**Fecal metabolites of young Colombian children without Campylobacter infection or diarrhea**

Stool was collected from children aged two weeks to 59 months in Bucaramanga, Colombia, during a case-control study of acute diarrheal disease. These children tested negative for Campylobacter and did not have diarrhea, so they serve as a reference for the infected groups. Polar metabolites were extracted from the stool with an acidified water–acetonitrile–methanol solvent and measured by negative-mode LC-MS. Only compounds annotated in both instrument runs were kept.

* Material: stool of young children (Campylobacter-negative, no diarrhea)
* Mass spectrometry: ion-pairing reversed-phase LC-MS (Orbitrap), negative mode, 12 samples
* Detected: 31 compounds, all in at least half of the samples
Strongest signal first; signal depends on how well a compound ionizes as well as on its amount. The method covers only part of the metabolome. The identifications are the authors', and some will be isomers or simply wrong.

1. Succinic acid or Methylmalonic acid; found in 11 of 12
2. Hydroxyisocaproic acid; found in 11 of 12
3. Leucine or Isoleucine; found in 11 of 12
4. Tyrosine
5. Tryptophan
6. Malic acid; found in 11 of 12
7. Phenylalanine; found in 11 of 12
8. Homovanillic acid
9. Taurine
10. Uric acid; found in 10 of 12
11. N-Acetylglutamic acid; found in 11 of 12
12. Valine
13. Phenylpyruvic acid; found in 11 of 12
14. Uracil; found in 11 of 12
15. Hypoxanthine; found in 10 of 12
16. Citrulline; found in 10 of 12
17. Thymine; found in 11 of 12
18. Proline; found in 10 of 12
19. Orotic acid; found in 11 of 12
20. N-Acetylornithine; found in 10 of 12
21. Serine; found in 8 of 12
22. Kynurenic acid
23. Glutamine; found in 11 of 12
24. Ornithine; found in 10 of 12
25. Lysine; found in 11 of 12
26. N-Acetylglucosamine; found in 8 of 12
27. Guanosine; found in 10 of 12
28. 3-Methylthiopropionic acid; found in 6 of 12
29. Cysteic acid; found in 9 of 12
30. Hydroxyproline; found in 7 of 12
31. Creatinine; found in 9 of 12

Organic acids lead: succinic or methylmalonic acid, and hydroxyisocaproic acid, a product of microbial leucine fermentation. They are followed by the amino acids leucine/isoleucine, tyrosine, tryptophan and phenylalanine, and by malic acid. Homovanillic acid, a dopamine breakdown product, also ranks fairly high. Signal in negative-mode electrospray also depends strongly on the compound, so the ranking only roughly reflects amounts.